**Rpl13 Large ribosomal subunit protein eL13 in Rattus norvegicus**

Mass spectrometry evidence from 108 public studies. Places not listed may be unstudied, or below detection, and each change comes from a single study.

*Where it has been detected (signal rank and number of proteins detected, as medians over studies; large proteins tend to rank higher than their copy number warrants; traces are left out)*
* heart primordium	no. 52 of 7200 (1 study)
* submandibular gland	no. 50 of 4700 (1 study)
* primitive heart tube	no. 75 of 7100 (1 study)
* INS-1 cells	no. 86 of 5000 (1 study)
* spermatocytes	no. 80 of 4300 (1 study)
* spermatids	no. 100 of 4200 (1 study)
* oligodendrocyte precursor cells	no. 100 of 3400 (1 study)
* kidney tubules	no. 140 of 5900 (1 study)
* glomerulus	no. 140 of 6200 (1 study)
* Sertoli cells	no. 130 of 4400 (1 study)
* atrial cardiomyocytes	no. 130 of 4400 (1 study)
* NR8383 macrophages	no. 81 of 1300 (1 study)
* cultured neuronal cells	no. 190 of 6300 (1 study)
* INS-1 832/13 cells	no. 140 of 3200 (1 study)
* RCS cells	no. 190 of 3400 (1 study)
* spleen	no. 170 of 2600 (1 study)
* INS-1E cells	no. 290 of 6300 (2 studies, 110 to 460)
* lung	no. 270 of 5100 (3 studies, 240 to 310)
* testis	no. 220 of 3000 (4 studies, 170 to 270)
* thymus	no. 290 of 3800 (1 study)
* PC12 cells	no. 250 of 2700 (2 studies, 180 to 310)
* skin	no. 140 of 780 (1 study)
* blood	no. 180 of 1400 (1 study)
* cardiac fibroblasts	no. 270 of 2800 (1 study)
* skeletal muscle	no. 260 of 2600 (2 studies, 230 to 300)
* cortical neurons	no. 390 of 4700 (1 study)
* bone marrow mesenchymal stromal cells	no. 500 of 7300 (1 study)
* astrocytes	no. 280 of 2200 (2 studies, 240 to 320)
* cardiomyocytes	no. 350 of 3500 (4 studies, 270 to 490)
* C6 cells	no. 200 of 1100 (2 studies, 65 to 330)
* liver	no. 330 of 3000 (12 studies, middle half 180 to 440)
* primary hepatocytes	no. 280 of 2200 (1 study)
* prostate	no. 380 of 3900 (1 study)
* kidney	no. 340 of 2900 (5 studies, 180 to 360)
* biotube graft	no. 320 of 1600 (1 study)
* NR8383 cells	no. 530 of 3700 (2 studies, 100 to 950)
* tendon	no. 130 of 220 (1 study)
* heart ventricle	no. 420 of 2100 (1 study)
* ependymal cells	no. 320 of 1100 (1 study)
* ovary	no. 480 of 2400 (1 study)
* muscle	no. 370 of 1400 (1 study)
* cardiomyocyte-neuron co-culture	no. 500 of 2500 (1 study)
* right atrium	no. 770 of 5700 (1 study)
* left ventricle	no. 760 of 5400 (1 study)
* brain	no. 620 of 3100 (6 studies, 520 to 820)
* hippocampus	no. 790 of 4600 (8 studies, middle half 620 to 980)
* heart	no. 530 of 2100 (13 studies, middle half 410 to 710)
* tibialis anterior muscle	no. 300 of 640 (1 study)
* spinal cord	no. 890 of 5500 (4 studies, 300 to 2000)
* right ventricle	no. 750 of 3200 (2 studies, 660 to 840)
* medial amygdala	no. 900 of 4500 (1 study)
* frontal cortex	no. 1000 of 5800 (2 studies, 690 to 1300)
* left atrium	no. 1000 of 5600 (1 study)
* nucleus accumbens	no. 1100 of 5900 (2 studies, 560 to 1700)
* cochlea	no. 730 of 2000 (1 study)
* plantaris muscle	no. 550 of 1100 (1 study)
* cerebellar white matter	no. 1200 of 4900 (1 study)
* lateral septum	no. 1000 of 3800 (1 study)
* spinal dorsal horn	no. 700 of 1700 (1 study)
* trigeminal ganglion	no. 1200 of 4800 (1 study)
* neocortex	no. 1000 of 3300 (1 study)
* visual cortex	no. 770 of 1900 (1 study)
* bronchoalveolar lavage fluid	no. 580 of 1100 (1 study)
* heart left ventricle	no. 1000 of 3300 (4 studies, 440 to 1800)
* colon	no. 770 of 1800 (1 study)
* medial prefrontal cortex	no. 1300 of 4500 (1 study)
* cerebellum molecular layer	no. 1500 of 5100 (1 study)
* cerebrospinal fluid	no. 660 of 990 (1 study)
* neurointermediate lobe of pituitary	no. 3200 of 7800 (1 study)

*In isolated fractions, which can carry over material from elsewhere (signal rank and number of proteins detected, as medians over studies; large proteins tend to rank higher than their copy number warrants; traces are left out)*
* INS-1E cells, nucleus	no. 67 of 9300 (1 study)
* INS-1E cells, membranes	no. 82 of 9300 (1 study)
* L6 myoblasts, membranes	no. 96 of 6200 (1 study)
* forebrain, nucleus	no. 81 of 850 (1 study)
* spermatids, manchette	no. 120 of 1700 (1 study)
* INS-1E cells, cytoplasm	no. 270 of 6800 (1 study)
* liver, microsomes	no. 240 of 5400 (1 study)
* brain, synaptic vesicles	no. 340 of 3200 (1 study)
* right ventricle, mitochondria	no. 370 of 2500 (1 study)
* cardiomyocytes, membranes and myofilaments	no. 340 of 1500 (1 study)
* PC12 cells, culture medium	no. 430 of 1900 (1 study)
* cultured neuronal cells, culture medium	no. 720 of 2900 (1 study)
* striatum, membranes	no. 700 of 2400 (1 study)
* hippocampus, synaptoneurosomes	no. 1100 of 3800 (1 study)
* frontal cortex, synaptosomes	no. 1700 of 6700 (1 study)

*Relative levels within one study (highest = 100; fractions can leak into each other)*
* liver 100, spleen 55, skeletal muscle 43, kidney 41, down to brain 25
* liver 100, testis 61, kidney 55, brain 33
* fractions of INS-1E cells: nucleus 100, membranes 48, whole 37, cytoplasm 25

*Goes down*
* 3 days of differentiation vs undifferentiated myoblasts, in membrane-enriched fraction of rat L6 myoblast cell line differentiated into myotubes: 1.4× (n=3)
* 7-day myotubes vs undifferentiated myoblasts, in membrane-enriched fraction of rat L6 myoblast cell line differentiated into myotubes: 1.5× (n=3)

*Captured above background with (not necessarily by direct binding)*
* Lys63-ubiquitin pull-down vs control pull-down, in pull-downs from primary rat cortical neuron cultures: 48× (n=3)
* PDE3A1-mCherry pull-down vs mCherry alone, in RFP-Trap pull-downs from neonatal rat ventricular myocytes: 3.7× (n=3)
* PDE3A2-mCherry pull-down vs mCherry alone, in RFP-Trap pull-downs from neonatal rat ventricular myocytes: 2.4× (n=3)

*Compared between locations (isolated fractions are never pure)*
* brain vs liver, in Rattus norvegicus: 2.8× lower (n=3)
* defect callus with scaffold vs contralateral bone, diabetic rats, 21 days, in femoral bone tissue of rats: 1.9× higher (n=4)
* cytoplasm vs total lysate, in Rattus norvegicus INS-1E cells: 1.8× lower (n=3)
* nucleus vs total lysate, in Rattus norvegicus INS-1E cells: 2.6× higher (n=3)
* kidney vs liver, in Rattus norvegicus: 1.9× lower (n=3)
* left atrium vs left ventricle, in heart tissue of rats: 1.7× lower (n=3)
* liver vs brain, in Rattus norvegicus: 3.7× higher (n=8, technical repeats)
* skeletal muscle vs liver, both fresh frozen, in Rattus norvegicus: 3.3× lower (n=4)
* testis vs liver, both fresh frozen, in Rattus norvegicus: 2.1× lower (n=4)